# Sh3bp5, SH3 domain-binding protein 5, Mus musculus

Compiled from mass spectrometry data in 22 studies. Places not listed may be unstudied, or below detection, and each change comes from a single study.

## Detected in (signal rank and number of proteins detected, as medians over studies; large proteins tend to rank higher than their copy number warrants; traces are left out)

right ventricle | #1800 of 4900 (1 study)
hepatocytes | #2000 of 5300 (2 studies, 1600 to 2400)
left ventricle | #2100 of 5100 (2 studies, 1400 to 2700)
bone marrow-derived macrophages | #3200 of 8000 (2 studies, 3100 to 3300)
cortical neurons | #4100 of 8600 (1 study)
liver | #3900 of 6500 (3 studies, 2600 to 5200)
kidney | #5000 of 9000 (2 studies, 4900 to 5100)
B cells | #4600 of 7500 (1 study)
hippocampus | #4900 of 8400 (1 study)
brain | #5600 of 9900 (1 study)

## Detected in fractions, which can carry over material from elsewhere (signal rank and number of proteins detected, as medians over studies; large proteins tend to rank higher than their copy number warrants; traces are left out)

brain microvessels, microvascular fragments | #2700 of 9100 (1 study)

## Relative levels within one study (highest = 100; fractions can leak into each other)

fractions of neural stem cells: nucleus 100, cytosol 2, whole 2

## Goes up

B cells purified from lymph nodes of adult C57BL/6 mice; anti-CD40 + IL-4 (40 h) vs naive: 3.7× (n=3)
B cells purified from lymph nodes of adult C57BL/6 mice; anti-IgM (40 h) vs naive: 2.6× (n=3)
B cells purified from lymph nodes of adult C57BL/6 mice; anti-IgM + anti-CD40 + IL-4 (40 h) vs naive: 1.9× (n=3)
B cells purified from lymph nodes of adult C57BL/6 mice; anti-IgM + IL-4 (40 h) vs naive: 2.6× (n=3)
mouse EPP2 pancreatic cancer cells with doxycycline-induced Cas9; 50 nM rapamycin (40 h) vs DMSO in control cells: 1.7× (n=5)
splenic B cells from adult C57BL/6J mice; fluvastatin pre-treatment vs none, both LPS + IL-4 in normal medium: 2.9× (n=4)

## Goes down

primary B cells from mouse lymph nodes; activated vs naive: 5.8× (n=3)
membrane fraction of bone marrow cells from INR leukemic mice co-cultured with bone marrow endothelial cells; Compound 27 Elovl1 inhibitor (7 days) vs vehicle: 1.9× (n=3)
primary hepatocytes isolated from liver of adult male C57BL/6NTac mice and 2D-cultured vs liver of adult male C57BL/6NTac mice; 24 h 2D culture of primary hepatocytes vs whole liver: quantified only in Liver (n=8)

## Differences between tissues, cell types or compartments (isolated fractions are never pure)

mouse neural stem cells; nucleus vs whole cell input: 60× higher (n=4)
mouse neural stem cells; nucleus vs cytosol: 42× higher (n=4)

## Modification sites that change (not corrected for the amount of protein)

S354 phosphorylation (Q9Z131): mouse 3T3-L1 adipocytes differentiated in culture; chronic insulin vs untreated, both insulin-stimulated: 3.9× lower (n=4)
S354 phosphorylation (Q9Z131): mouse Ba/F3 pro-B cells expressing JAK2 V617F; Ybx1 shRNA knockdown vs non-targeting shRNA: 1.8× lower (n=4)
S354 phosphorylation (Q9Z131): mouse NMuMG mammary epithelial cells stably expressing the indicated construct; Fgfr2 lacking exon 18 overexpression vs GFP: quantified only in GFP control (n=4)
S357 phosphorylation (Q9Z131): mouse NMuMG mammary epithelial cells stably expressing the indicated construct; Fgfr2 lacking exon 18 overexpression vs GFP: quantified only in GFP control (n=4)
S378 and/or S379 phosphorylation (Q9Z131): mouse 3T3-L1 adipocytes differentiated in culture; dexamethasone vs untreated, both insulin-stimulated: 1.9× lower (n=4)
S379 phosphorylation (Q9Z131): quiescent primary lung fibroblasts from mice, grown to confluence in culture; 32 °C vs 37 °C, both in 350 mOsm/l medium: 1.5× higher (n=2)
S421 phosphorylation (Q9Z131): ULK1/ULK2 double knockout mouse embryonic fibroblasts; HBSS starvation (1 h) vs fed DMEM, in ULK1-re-expressing cells: 4.1× lower (n=5)
S424 phosphorylation (Q9Z131): ULK1/ULK2 double knockout mouse embryonic fibroblasts; HBSS starvation (1 h) vs fed DMEM, in ULK1-re-expressing cells: 3.8× lower (n=5)